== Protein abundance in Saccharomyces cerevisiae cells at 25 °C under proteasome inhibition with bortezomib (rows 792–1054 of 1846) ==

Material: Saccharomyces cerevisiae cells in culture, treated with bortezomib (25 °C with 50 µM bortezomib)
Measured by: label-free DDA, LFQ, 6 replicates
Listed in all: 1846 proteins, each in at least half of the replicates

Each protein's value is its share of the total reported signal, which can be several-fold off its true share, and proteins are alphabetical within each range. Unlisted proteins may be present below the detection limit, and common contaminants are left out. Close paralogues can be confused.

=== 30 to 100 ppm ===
AIM21; AIP1; ALB1; ALD3; AOS1; APD1; APE4; APL6; ARC19; ARD1; ARG1; ARG4; ARO7; ARP5; ATG27; BAR1; BAT1; BRO1; BUG1; CAF16.
CAK1; CCS1; CDC21; CDC53; CGI121; CIR2; CKA2; CMK2; CNB1; COP1; CPR1; CSL4; CTR9; CWH41; DAP1; DBP8; DBP9; DCP2; DCS1; DIG1.
DIM1; DIS3; DJP1; DLD2; DOG1/DOG2; DOP1; DRE2; DUR1,2; DUT1; EAF5; ECM1; EDC3; EFR3; ENT1; ENT2; ENT3; ERG12; ERG5; ERV46; ESF1.
ETR1; ETT1; EUG1; EXO84; FAR8; FCF2; FES1; FLC3; FSH3; GAS1; GCD1; GCD10; GCS1; GET2; GIP3; GLO3; GPA1; GPI17; GTS1; GUT2.
HBS1; HCA4; HEK2; HEM3; HOG1; HOS3; HSP31; HSP42; IFA38; IMD2/IMD1; IMD4; IMH1; INM1; IPI3; IST2; IXR1; KAP114; KEL1; LAP2; LCB1.
LCB4; LCP5; LEU1; LIP5; LSB1; LSB5; LSM2; LSM5; MAK5; MAP2; MCM5; MCM6; MCX1; MCY1; MDH2; MDM20; MDM38; MET7; MGE1; MIC19.
MKT1; MNN5; MRPL1; MSC7; MSH2; NBR9; NDE1; NDI1; NET1; NMD3; NOC2; NOP14; NOP6; NOP8; NOP9; NPL6; NTH1; NUC1; NUM1; NUP133.
NUP57; NUP84; NUP85; ORM1; OSH6; OSM1; OST1; OXP1; PAC10; PAL1; PAN5; PAT1; PBP1; PBP4; PDA1; PEP1; PGM1; PIM1; PMR1; PNO1.
PRB1; PRE8; PRM15; PRO1; PSP2; PTA1; PTC5; PTH2; PUB1; PUF3; PUS1; PUS4; PWP2; RAI1; RBL2; RCN2; RDI1; RET2; RFA2; RFA3.
RFC2; RIB5; RIO2; RPA43; RPB7; RPC19; RPC82; RPF1; RPN12; RPO31; RPP1; RQC2; RRP15; RRP45; RRP46; RRP6; RRP8; RSC4; RSC58; RSC9.
RVS167; SDH1/YJL045W; SDS22; SEC61; SEC65; SEC66; SFB3; SHE3; SKP1; SLX9; SMB1; SMI1; SNF7; SNQ2; SOL3; SPC3; SPT6; SRP101; STE23; SYH1.
TBF1; TCD2; TED1; TFA2; TIF4632; TIM11; TIM44; TIM8; TMA7; TRP3; TSL1; TSR4; TUF1; UBC6; UFD1; UFD4; URA8; URB1; USO1; UTP14.
UTP15; UTP22; UTP4; UTP6; VAC8; VPS29; VPS4; VPS5; VRP1; WHI3; YCK1; YCR051W; YFH7; YFR016C; YGR054W; YHM2; YHR127W; YMR027W; YMR178W; YNR021W.
YPL245W; YSA1; YTA12.